## MUF9.9 (Protein transport protein Sec61 subunit beta), Arabidopsis thaliana [Q9FKK1]

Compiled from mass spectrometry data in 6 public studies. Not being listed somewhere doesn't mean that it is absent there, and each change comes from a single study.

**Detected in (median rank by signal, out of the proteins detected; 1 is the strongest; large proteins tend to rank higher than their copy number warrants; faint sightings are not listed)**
- seed — no. 590 of 7800 (1 study)
- mature pollen — no. 630 of 3700 (1 study)
- seedling — no. 2800 of 5300 (2 studies, 2500 to 3100)

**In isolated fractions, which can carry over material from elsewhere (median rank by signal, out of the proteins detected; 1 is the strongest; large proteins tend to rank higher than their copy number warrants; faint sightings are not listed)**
- seed, polysomes — no. 160 of 5300 (1 study)
- seed, monosomes — no. 530 of 6300 (1 study)

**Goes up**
- Cvi-0 vs Col-0, imbibed seeds, monosomal fraction, in seeds of Arabidopsis thaliana accession Cvi-0 vs seeds of Arabidopsis thaliana accession Col-0: 2.4-fold (n=3)
- var1-1 mutant vs wild type, under cold stress at 12 °C, in whole Arabidopsis thaliana plants: 1.9-fold (n=3)

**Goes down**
- imbibed (48 h) vs after-ripened seeds, monosomal fraction, in seeds of Arabidopsis thaliana accession Col-0: 6.6-fold (n=3)

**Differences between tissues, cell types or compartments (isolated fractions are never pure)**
- purified trichomes vs trichome-depleted leaf, in Arabidopsis thaliana: 6.1-fold higher (n=4)